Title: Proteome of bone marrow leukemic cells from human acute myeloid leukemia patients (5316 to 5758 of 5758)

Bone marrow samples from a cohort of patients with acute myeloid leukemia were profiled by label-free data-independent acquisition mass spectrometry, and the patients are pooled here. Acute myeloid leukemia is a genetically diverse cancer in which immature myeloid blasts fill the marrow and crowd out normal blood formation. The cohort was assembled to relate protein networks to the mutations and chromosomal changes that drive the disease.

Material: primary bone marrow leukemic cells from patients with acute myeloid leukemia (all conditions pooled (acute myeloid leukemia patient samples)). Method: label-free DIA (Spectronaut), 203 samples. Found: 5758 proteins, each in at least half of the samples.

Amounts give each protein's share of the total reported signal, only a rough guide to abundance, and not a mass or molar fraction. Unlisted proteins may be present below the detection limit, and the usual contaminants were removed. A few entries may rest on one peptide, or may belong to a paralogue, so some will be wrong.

gene name	protein	share (ppm)
NECTIN1	Nectin-1	4.4
SBF1	Myotubularin-related protein 5	4.4
PALM2AKAP2	PALM2-AKAP2 fusion protein	4.4
ACACA	Acetyl-CoA carboxylase 1	4.4
RAB33B	Ras-related protein Rab-33B	4.4
PAPOLG	Poly(A) polymerase gamma	4.4
MAST3	Microtubule-associated serine/threonine-protein kinase 3	4.4
COG7	Conserved oligomeric Golgi complex subunit 7	4.4
GGA2	ADP-ribosylation factor-binding protein GGA2	4.4
WDR83	WD repeat domain-containing protein 83	4.4
DUSP12	Dual specificity protein phosphatase 12	4.4
NCBP2AS2	Protein NCBP2AS2	4.4
DGKG	Diacylglycerol kinase gamma	4.4
BAG5	BAG family molecular chaperone regulator 5	4.4
ATG2B	Autophagy-related protein 2 homolog B	4.4
ESF1	ESF1 homolog	4.3
EIF2AK4	eIF-2-alpha kinase GCN2	4.3
TWNK	Twinkle mtDNA helicase	4.3
TMT1B	Thiol S-methyltransferase TMT1B	4.3
FAM76B	Protein FAM76B	4.3
GOLGA4	Golgin subfamily A member 4	4.3
SMPDL3B	Acid sphingomyelinase-like phosphodiesterase 3b	4.3
CDC26	Anaphase-promoting complex subunit CDC26	4.3
RALGAPA2	Ral GTPase-activating protein subunit alpha-2	4.3
GGPS1	Geranylgeranyl pyrophosphate synthase	4.2
C5	Complement C5	4.2
HAUS8	HAUS augmin-like complex subunit 8	4.2
NSMCE2	E3 SUMO-protein ligase NSE2	4.2
DNAJB2	DnaJ homolog subfamily B member 2	4.2
ZNF644	Zinc finger protein 644	4.2
ACTR5	Actin-related protein 5	4.2
YOD1	Ubiquitin thioesterase OTU1	4.2
DTNBP1	Dysbindin	4.2
HPGDS	Hematopoietic prostaglandin D synthase	4.2
RNF214	RING finger protein 214	4.2
PI4KB	Phosphatidylinositol 4-kinase beta	4.2
ZNF618	Zinc finger protein 618	4.2
AFG2A	ATPase family gene 2 protein homolog A	4.2
KHDC4	KH homology domain-containing protein 4	4.2
GEMIN2	Gem-associated protein 2	4.1
RARS2	Probable arginine--tRNA ligase, mitochondrial	4.1
NCAPD3	Condensin-2 complex subunit D3	4.1
GCFC2	Intron Large complex component GCFC2	4.1
CPN1	Carboxypeptidase N catalytic chain	4.1
TTI1	TELO2-interacting protein 1 homolog	4.1
SETD2	Histone-lysine N-methyltransferase SETD2	4.1
SPECC1L	Cytospin-A	4.1
H1-1	Histone H1.1	4.1
ZNF691	Zinc finger protein 691	4.1
PC	Pyruvate carboxylase, mitochondrial	4.1
AKNA	Microtubule organization protein AKNA	4.1
CREBBP	CREB-binding protein	4.1
FPGS	Folylpolyglutamate synthase, mitochondrial	4.1
NCOA2	Nuclear receptor coactivator 2	4.1
TMEM14C	Transmembrane protein 14C	4.1
LENG1	Leukocyte receptor cluster member 1	4.1
CYTH4	Cytohesin-4	4.1
SP2	Transcription factor Sp2	4.1
GGT5	Glutathione hydrolase 5 proenzyme	4
SKI	Ski oncogene	4
POLRMT	DNA-directed RNA polymerase, mitochondrial	4
QRSL1	Glutamyl-tRNA(Gln) amidotransferase subunit A, mitochondrial	4
BACH1	Transcription regulator protein BACH1	4
IL4I1	L-amino-acid oxidase	4
RASGRP4	RAS guanyl-releasing protein 4	4
CALCOCO1	Calcium-binding and coiled-coil domain-containing protein 1	4
IPO13	Importin-13	4
FMOD	Fibromodulin	4
DDX60	Probable ATP-dependent RNA helicase DDX60	4
TMEM87A	Transmembrane protein 87A	4
LILRB3	Leukocyte immunoglobulin-like receptor subfamily B member 3	4
TMC6	Transmembrane channel-like protein 6	4
ATP11C	Phospholipid-transporting ATPase IG	4
EIF4E2	Eukaryotic translation initiation factor 4E type 2	4
SPG11	Spatacsin	4
MAP3K20	Mitogen-activated protein kinase kinase kinase 20	4
INTS15	Integrator complex subunit 15	4
GIMAP8	GTPase IMAP family member 8	3.9
RNF123	E3 ubiquitin-protein ligase RNF123	3.9
LRRC41	Leucine-rich repeat-containing protein 41	3.9
SQLE	Squalene monooxygenase	3.9
SMAP1	Stromal membrane-associated protein 1	3.9
PEX6	Peroxisomal ATPase PEX6	3.9
SLX9	Ribosome biogenesis protein SLX9 homolog	3.9
SINHCAF	SIN3-HDAC complex-associated factor	3.9
CEP97	Centrosomal protein of 97 kDa	3.9
RALGAPB	Ral GTPase-activating protein subunit beta	3.9
DFFB	DNA fragmentation factor subunit beta	3.9
ZNF131	Zinc finger protein 131	3.9
SOS1	Son of sevenless homolog 1	3.8
AKAP1	A-kinase anchor protein 1, mitochondrial	3.8
CCDC127	Coiled-coil domain-containing protein 127	3.8
TXNL4A	Thioredoxin-like protein 4A	3.8
RAB2B	Ras-related protein Rab-2B	3.8
COX18	Cytochrome c oxidase assembly protein COX18, mitochondrial	3.8
FBXO6	F-box only protein 6	3.8
CRTC1	CREB-regulated transcription coactivator 1	3.8
HDAC4	Histone deacetylase 4	3.8
SCRN3	Secernin-3	3.8
CAAP1	Caspase activity and apoptosis inhibitor 1	3.8
HAUS1	HAUS augmin-like complex subunit 1	3.8
DOP1B	Protein DOP1B	3.8
BBX	HMG box transcription factor BBX	3.8
ABLIM1	Actin-binding LIM protein 1	3.8
FCHSD1	F-BAR and double SH3 domains protein 1	3.8
SMYD5	Protein-lysine N-trimethyltransferase SMYD5	3.8
CENPN	Centromere protein N	3.8
MEFV	Pyrin	3.8
UBR2	E3 ubiquitin-protein ligase UBR2	3.7
APOA4	Apolipoprotein A-IV	3.7
SPR	Sepiapterin reductase	3.7
RIT1	GTP-binding protein Rit1	3.7
CCDC59	Thyroid transcription factor 1-associated protein 26	3.7
PFKFB3	6-phosphofructo-2-kinase/fructose-2,6-bisphosphatase 3	3.7
COQ8B	Atypical kinase COQ8B, mitochondrial	3.7
TMCO3	Transmembrane and coiled-coil domain-containing protein 3	3.7
ZNF516	Zinc finger protein 516	3.7
CASS4	Cas scaffolding protein family member 4	3.7
ABHD6	Monoacylglycerol lipase ABHD6	3.7
CCP110	Centriolar coiled-coil protein of 110 kDa	3.7
PRR12	Proline-rich protein 12	3.7
FASTKD1	FAST kinase domain-containing protein 1, mitochondrial	3.7
PRKD3	Serine/threonine-protein kinase D3	3.6
RGL2	Ral guanine nucleotide dissociation stimulator-like 2	3.6
YEATS2	YEATS domain-containing protein 2	3.6
CRBN	Protein cereblon	3.6
ZBTB40	Zinc finger and BTB domain-containing protein 40	3.6
GNPTAB	N-acetylglucosamine-1-phosphotransferase subunits alpha/beta	3.6
CENPK	Centromere protein K	3.6
BLOC1S6	Biogenesis of lysosome-related organelles complex 1 subunit 6	3.6
NAA35	N-alpha-acetyltransferase 35, NatC auxiliary subunit	3.6
SLC30A5	Proton-coupled zinc antiporter SLC30A5	3.6
POLR3B	DNA-directed RNA polymerase III subunit RPC2	3.6
UBL3	Ubiquitin-like protein 3	3.6
KANK2	KN motif and ankyrin repeat domain-containing protein 2	3.6
C15orf40	UPF0235 protein C15orf40	3.6
FAM120B	Constitutive coactivator of peroxisome proliferator-activated receptor gamma	3.6
PWWP2A	PWWP domain-containing protein 2A	3.6
MED13L	Mediator of RNA polymerase II transcription subunit 13-like	3.6
REPIN1	DNA-binding protein REPIN1	3.6
GXYLT1	Glucoside xylosyltransferase 1	3.6
TRIO	Triple functional domain protein	3.6
ZBTB14	Zinc finger and BTB domain-containing protein 14	3.6
XPNPEP3	Xaa-Pro aminopeptidase 3	3.6
RETSAT	All-trans-retinol 13,14-reductase	3.6
NMRAL1	NmrA-like family domain-containing protein 1	3.6
IREB2	Iron-responsive element-binding protein 2	3.6
L3MBTL3	Lethal(3)malignant brain tumor-like protein 3	3.6
TATDN3	Deoxyribonuclease TATDN3	3.5
MBOAT1	Membrane-bound glycerophospholipid O-acyltransferase 1	3.5
GNL3L	Guanine nucleotide-binding protein-like 3-like protein	3.5
PLEKHO1	Pleckstrin homology domain-containing family O member 1	3.5
GCC2	GRIP and coiled-coil domain-containing protein 2	3.5
PGGHG	Protein-glucosylgalactosylhydroxylysine glucosidase	3.5
HPS3	BLOC-2 complex member HPS3	3.5
ABAT	4-aminobutyrate aminotransferase, mitochondrial	3.5
KEAP1	Kelch-like ECH-associated protein 1	3.4
KANSL1	KAT8 regulatory NSL complex subunit 1	3.4
MPRIP	Myosin phosphatase Rho-interacting protein	3.4
DERL2	Derlin-2	3.4
CCPG1	Cell cycle progression protein 1	3.4
QTRT2	Queuine tRNA-ribosyltransferase accessory subunit 2	3.4
LGMN	Legumain	3.4
ACY3	N-acyl-aromatic-L-amino acid amidohydrolase (carboxylate-forming)	3.4
FKBP7	Peptidyl-prolyl cis-trans isomerase FKBP7	3.4
MBIP	MAP3K12-binding inhibitory protein 1	3.4
TFDP1	Transcription factor Dp-1	3.3
SCAI	Protein SCAI	3.3
NAA38	N-alpha-acetyltransferase 38, NatC auxiliary subunit	3.3
SHFL	Shiftless antiviral inhibitor of ribosomal frameshifting protein	3.3
CRIP2	Cysteine-rich protein 2	3.3
CLCN6	H(+)/Cl(-) exchange transporter 6	3.3
SENP1	Sentrin-specific protease 1	3.3
GRAMD1A	Protein Aster-A	3.3
RAD17	Cell cycle checkpoint protein RAD17	3.3
TARS3	Threonine--tRNA ligase 2, cytoplasmic	3.3
FAM3A	Protein FAM3A	3.3
SEPTIN5	Septin-5	3.3
SLC12A7	Solute carrier family 12 member 7	3.3
ZFPL1	Zinc finger protein-like 1	3.3
NFKBIB	NF-kappa-B inhibitor beta	3.3
TMF1	TATA element modulatory factor	3.2
RMC1	Regulator of MON1-CCZ1 complex	3.2
RIOK1	Serine/threonine-protein kinase RIO1	3.2
TBC1D20	TBC1 domain family member 20	3.2
GTF2E1	General transcription factor IIE subunit 1	3.2
TRIM5	Tripartite motif-containing protein 5	3.2
CEMIP2	Cell surface hyaluronidase CEMIP2	3.2
SIPA1L1	Signal-induced proliferation-associated 1-like protein 1	3.2
METAP1D	Methionine aminopeptidase 1D, mitochondrial	3.2
YJU2	Splicing factor YJU2	3.2
PICK1	PRKCA-binding protein	3.2
ZFC3H1	Zinc finger C3H1 domain-containing protein	3.2
LIN7A/LIN7C	Protein lin-7 homolog A	3.2
CD101	Immunoglobulin superfamily member 2	3.2
MBOAT2	Membrane-bound glycerophospholipid O-acyltransferase 2	3.1
GDPGP1	GDP-D-glucose phosphorylase 1	3.1
SH3BP5L	SH3 domain-binding protein 5-like	3.1
OSBPL3	Oxysterol-binding protein-related protein 3	3.1
ALG13	UDP-N-acetylglucosamine transferase subunit ALG13	3.1
TMSB10	Thymosin beta-10	3.1
JARID2	Protein Jumonji	3.1
JAK3	Tyrosine-protein kinase JAK3	3.1
MTMR6	Phosphatidylinositol-3,5-bisphosphate 3-phosphatase MTMR6	3.1
L3MBTL2	Lethal(3)malignant brain tumor-like protein 2	3.1
FCHSD2	F-BAR and double SH3 domains protein 2	3.1
FBXL8	F-box/LRR-repeat protein 8	3.1
PLCL2	Inactive phospholipase C-like protein 2	3.1
KIFC1	Kinesin-like protein KIFC1	3.1
EXD2	Exonuclease 3'-5' domain-containing protein 2	3.1
MARF1	Meiosis regulator and mRNA stability factor 1	3
MTMR3	Phosphatidylinositol-3,5-bisphosphate 3-phosphatase MTMR3	3
GC	Vitamin D-binding protein	3
ENG	Endoglin	3
AP5B1	AP-5 complex subunit beta-1	3
DHRS11	Dehydrogenase/reductase SDR family member 11	3
PPP2R1B	Serine/threonine-protein phosphatase 2A 65 kDa regulatory subunit A beta isoform	3
EPC1	Enhancer of polycomb homolog 1	3
ATG9A	Autophagy-related protein 9A	3
BRF1	Transcription factor IIIB 90 kDa subunit	3
SHARPIN	Sharpin	3
MPP7	MAGUK p55 subfamily member 7	3
BSPRY	B box and SPRY domain-containing protein	3
SYNE2	Nesprin-2	2.9
PLXND1	Plexin-D1	2.9
EAPP	E2F-associated phosphoprotein	2.9
MMGT1	ER membrane protein complex subunit 5	2.9
VSTM1	V-set and transmembrane domain-containing protein 1	2.9
FGD4	FYVE, RhoGEF and PH domain-containing protein 4	2.9
RNF181	E3 ubiquitin-protein ligase RNF181	2.9
TTF2	Transcription termination factor 2	2.9
USP34	Ubiquitin carboxyl-terminal hydrolase 34	2.9
TARBP1	tRNA (guanosine(18)-2'-O)-methyltransferase TARBP1	2.9
WDR59	GATOR2 complex protein WDR59	2.9
CCDC61	Centrosomal protein CCDC61	2.9
QPRT	Nicotinate-nucleotide pyrophosphorylase [carboxylating]	2.9
ME1	NADP-dependent malic enzyme	2.8
VPS37B	Vacuolar protein sorting-associated protein 37B	2.8
GPCPD1	Glycerophosphocholine phosphodiesterase GPCPD1	2.8
KNOP1	Lysine-rich nucleolar protein 1	2.8
HERC5	E3 ISG15--protein ligase HERC5	2.8
TSPAN31	Tetraspanin-31	2.8
AURKB	Aurora kinase B	2.8
ZNF281	Zinc finger protein 281	2.8
OCLN	Occludin	2.8
SH2D3C	SH2 domain-containing protein 3C	2.8
PIK3R6	Phosphoinositide 3-kinase regulatory subunit 6	2.8
MCUB	Calcium uniporter regulatory subunit MCUb, mitochondrial	2.7
PLXNC1	Plexin-C1	2.7
SLC39A14	Metal cation symporter ZIP14	2.7
ADARB1	Double-stranded RNA-specific editase 1	2.7
CCDC28A	Coiled-coil domain-containing protein 28A	2.7
KIFBP	KIF-binding protein	2.7
DIP2B	Disco-interacting protein 2 homolog B	2.7
CYP2S1	Cytochrome P450 2S1	2.7
GDAP2	Ganglioside-induced differentiation-associated protein 2	2.7
ANKRD11	Ankyrin repeat domain-containing protein 11	2.7
NAIP	Baculoviral IAP repeat-containing protein 1	2.7
POLE	DNA polymerase epsilon catalytic subunit A	2.6
RSRC2	Arginine/serine-rich coiled-coil protein 2	2.6
FBXO30	F-box only protein 30	2.6
BICRA	BRD4-interacting chromatin-remodeling complex-associated protein	2.6
XRN1	5'-3' exoribonuclease 1	2.6
RFXANK	DNA-binding protein RFXANK	2.6
RASA2	Ras GTPase-activating protein 2	2.6
COA1	Cytochrome c oxidase assembly factor 1 homolog	2.6
RNF169	E3 ubiquitin-protein ligase RNF169	2.6
WASHC2C	WASH complex subunit 2C	2.6
HEMK2	Methyltransferase HEMK2	2.6
NR2C1	Nuclear receptor subfamily 2 group C member 1	2.6
RIOK2	Serine/threonine-protein kinase RIO2	2.6
USP25	Ubiquitin carboxyl-terminal hydrolase 25	2.6
ST3GAL1	CMP-N-acetylneuraminate-beta-galactosamide-alpha-2,3-sialyltransferase 1	2.6
C2orf76	UPF0538 protein C2orf76	2.6
DDHD2	Triacylglycerol hydrolase DDHD2	2.6
SLC25A17	Peroxisomal membrane protein PMP34	2.5
FERRY3	Ferry endosomal RAB5 effector complex subunit 3	2.5
ALS2	Alsin	2.5
OLR1	Oxidized low-density lipoprotein receptor 1	2.5
DROSHA	Ribonuclease 3	2.5
RCBTB2	RCC1 and BTB domain-containing protein 2	2.5
CSGALNACT2	Chondroitin sulfate N-acetylgalactosaminyltransferase 2	2.5
HAUS4	HAUS augmin-like complex subunit 4	2.4
PMS2	Mismatch repair endonuclease PMS2	2.4
INSR	Insulin receptor	2.4
CSF2RA	Granulocyte-macrophage colony-stimulating factor receptor subunit alpha	2.4
CEP63	Centrosomal protein of 63 kDa	2.4
DDHD1	Phospholipase DDHD1	2.4
SNX9	Sorting nexin-9	2.4
ADNP2	Activity-dependent neuroprotector homeobox protein 2	2.4
NFX1	Transcriptional repressor NF-X1	2.4
PLS1	Plastin-1	2.4
TMCC2	Transmembrane and coiled-coil domains protein 2	2.4
NLRP1	NACHT, LRR and PYD domains-containing protein 1	2.4
AMY2A/AMY2B	Pancreatic alpha-amylase	2.4
RPAP1	RNA polymerase II-associated protein 1	2.3
BAZ2B	Bromodomain adjacent to zinc finger domain protein 2B	2.3
ZFPM1	Zinc finger protein ZFPM1	2.3
SCARB1	Scavenger receptor class B member 1	2.3
RAI1	Retinoic acid-induced protein 1	2.3
RABEPK	Rab9 effector protein with kelch motifs	2.3
FAM118A	Protein FAM118A	2.3
FNDC3B	Fibronectin type III domain-containing protein 3B	2.3
ST7	Suppressor of tumorigenicity 7 protein	2.3
SNX14	Sorting nexin-14	2.3
FAM118B	Protein FAM118B	2.3
GMEB2	Glucocorticoid modulatory element-binding protein 2	2.3
PLCG1	1-phosphatidylinositol 4,5-bisphosphate phosphodiesterase gamma-1	2.3
KNTC1	Kinetochore-associated protein 1	2.3
PSMG4	Proteasome assembly chaperone 4	2.2
PIGG	GPI ethanolamine phosphate transferase 2, catalytic subunit	2.2
ISG20L2	Interferon-stimulated 20 kDa exonuclease-like 2	2.2
ZNF184	Zinc finger protein 184	2.2
NLRC3	NLR family CARD domain-containing protein 3	2.2
C15orf39	Uncharacterized protein C15orf39	2.2
RANBP6	Ran-binding protein 6	2.2
ZNF581	Zinc finger protein 581	2.2
DAPK1	Death-associated protein kinase 1	2.2
IFIT3	Interferon-induced protein with tetratricopeptide repeats 3	2.2
TEP1	Telomerase protein component 1	2.2
ZDHHC2	Palmitoyltransferase ZDHHC2	2.2
SUCNR1	Succinate receptor 1	2.1
CEP85	Centrosomal protein of 85 kDa	2.1
OBI1	ORC ubiquitin ligase 1	2.1
MAPK7	Mitogen-activated protein kinase 7	2.1
EDEM2	ER degradation-enhancing alpha-mannosidase-like protein 2	2.1
IGFALS	Insulin-like growth factor-binding protein complex acid labile subunit	2.1
NT5DC3	5'-nucleotidase domain-containing protein 3	2.1
POM121	Nuclear envelope pore membrane protein POM 121	2.1
ANGEL2	Protein angel homolog 2	2.1
MEIS1	Homeobox protein Meis1	2
TRIOBP	TRIO and F-actin-binding protein	2
TTC7A	Tetratricopeptide repeat protein 7A	2
GUCY1A1	Guanylate cyclase soluble subunit alpha-1	2
MIS18BP1	Mis18-binding protein 1	2
TTC17	Tetratricopeptide repeat protein 17	2
TMEM131	Transmembrane protein 131	2
TKTL1	Transketolase-like protein 1	2
ZSCAN26	Zinc finger and SCAN domain-containing protein 26	2
SLC39A9	Zinc transporter ZIP9	2
VCPKMT	Protein N-lysine methyltransferase METTL21D	1.9
SLC25A35	Solute carrier family 25 member 35	1.9
GPAM	Glycerol-3-phosphate acyltransferase 1, mitochondrial	1.9
SIRT6	NAD-dependent protein deacylase sirtuin-6	1.9
PRMT9	Protein arginine N-methyltransferase 9	1.9
LRRC8A	Volume-regulated anion channel subunit LRRC8A	1.9
CFH	Complement factor H	1.8
R3HCC1	R3H and coiled-coil domain-containing protein 1	1.8
POT1	Protection of telomeres protein 1	1.8
ARHGAP26	Rho GTPase-activating protein 26	1.8
ATR	Serine/threonine-protein kinase ATR	1.8
NEDD8	Ubiquitin-like protein NEDD8	1.8
ADCY7	Adenylate cyclase type 7	1.8
CD96	T-cell surface protein tactile	1.8
AMACR	Alpha-methylacyl-CoA racemase	1.8
AGO4	Protein argonaute-4	1.8
ARMH3	Armadillo-like helical domain-containing protein 3	1.8
MLX	Max-like protein X	1.8
LIAS	Lipoyl synthase, mitochondrial	1.7
BAP1	Ubiquitin carboxyl-terminal hydrolase BAP1	1.7
XIAP	E3 ubiquitin-protein ligase XIAP	1.7
ARNT	Aryl hydrocarbon receptor nuclear translocator	1.7
KDM5B	Lysine-specific demethylase 5B	1.7
ZYG11B	Protein zyg-11 homolog B	1.7
GPR155	Lysosomal cholesterol signaling protein	1.7
ARMCX2	Armadillo repeat-containing X-linked protein 2	1.7
SLC44A2	Choline transporter-like protein 2	1.7
ARHGAP35	Rho GTPase-activating protein 35	1.7
ORC1	Origin recognition complex subunit 1	1.7
NPAT	Protein NPAT	1.6
ZNF217	Zinc finger protein 217	1.6
PHF20L1	PHD finger protein 20-like protein 1	1.6
ITPR3	Inositol 1,4,5-trisphosphate-gated calcium channel ITPR3	1.6
MTRR	Methionine synthase reductase	1.5
POLL	DNA polymerase lambda	1.5
CDK5RAP2	CDK5 regulatory subunit-associated protein 2	1.5
RBBP9	Serine hydrolase RBBP9	1.5
CNTROB	Centrobin	1.5
LRRC1	Leucine-rich repeat-containing protein 1	1.5
ZNF385A	Zinc finger protein 385A	1.5
BLM	RecQ-like DNA helicase BLM	1.5
KAT2A	Histone acetyltransferase KAT2A	1.4
YTHDF1	YTH domain-containing family protein 1	1.4
FADS1	Acyl-CoA (8-3)-desaturase	1.4
CUL7	Cullin-7	1.4
ATG5	Autophagy protein 5	1.4
ETNK1	Ethanolamine kinase 1	1.4
XXYLT1	Xyloside xylosyltransferase 1	1.4
SHPRH	E3 ubiquitin-protein ligase SHPRH	1.4
AKAP11	A-kinase anchor protein 11	1.4
UBP1	Upstream-binding protein 1	1.3
RMDN2	Regulator of microtubule dynamics protein 2	1.3
SLC25A32	Solute carrier family 25 member 32	1.3
PRKCI	Protein kinase C iota type	1.3
DHX34	Probable ATP-dependent RNA helicase DHX34	1.3
RIPK2	Receptor-interacting serine/threonine-protein kinase 2	1.3
SPP1	Osteopontin	1.3
POMK	Protein O-mannose kinase	1.3
C2CD3	C2 domain-containing protein 3	1.3
LPIN1	Phosphatidate phosphatase LPIN1	1.3
TIMELESS	Protein timeless homolog	1.3
FUT11	GDP-fucose protein O-fucosyltransferase 4	1.2
BEND3	BEN domain-containing protein 3	1.2
ZNF526	Zinc finger protein 526	1.2
USP32	Ubiquitin carboxyl-terminal hydrolase 32	1.2
PHF20	PHD finger protein 20	1.2
ESRRA	Steroid hormone receptor ERR1	1.2
EPG5	Ectopic P granules protein 5 homolog	1.2
MTR	Methionine synthase	1.2
RP9	Retinitis pigmentosa 9 protein	1.1
FAM111A	Serine protease FAM111A	1.1
E4F1	Transcription factor E4F1	1.1
INO80	Chromatin-remodeling ATPase INO80	1.1
LRRK1	Leucine-rich repeat serine/threonine-protein kinase 1	1.1
DEPDC5	GATOR1 complex protein DEPDC5	1.1
PIK3R5	Phosphoinositide 3-kinase regulatory subunit 5	1.1
FBXO38	F-box only protein 38	1
TMEM39A	Transmembrane protein 39A	1
TTI2	TELO2-interacting protein 2	1
PRKCH	Protein kinase C eta type	1
KANSL2	KAT8 regulatory NSL complex subunit 2	1
AFMID	Kynurenine formamidase	0.99
NPL	N-acetylneuraminate lyase	0.98
SLC26A2	Sulfate transporter	0.96
PASK	PAS domain-containing serine/threonine-protein kinase	0.95
IP6K1	Inositol hexakisphosphate kinase 1	0.92
IL17RA	Interleukin-17 receptor A	0.92
TNFAIP3	Tumor necrosis factor alpha-induced protein 3	0.92
RBPMS	RNA-binding protein with multiple splicing	0.89
TAFAZZIN	Tafazzin	0.86
HIGD2A	HIG1 domain family member 2A, mitochondrial	0.86
MYO9A	Unconventional myosin-IXa	0.77
DOCK1	Dedicator of cytokinesis protein 1	0.69
SFR1	Swi5-dependent recombination DNA repair protein 1 homolog	0.69
LPIN2	Phosphatidate phosphatase LPIN2	0.68
OFD1	Centriole and centriolar satellite protein OFD1	0.67
PON1	Serum paraoxonase/arylesterase 1	0.65
TAGAP	T-cell activation Rho GTPase-activating protein	0.62
CNNM4	Metal transporter CNNM4	0.61
IGF1R	Insulin-like growth factor 1 receptor	0.58
FSD1L	FSD1-like protein	0.58
FCHO2	F-BAR domain only protein 2	0.45
RAB39B	Ras-related protein Rab-39B	0.24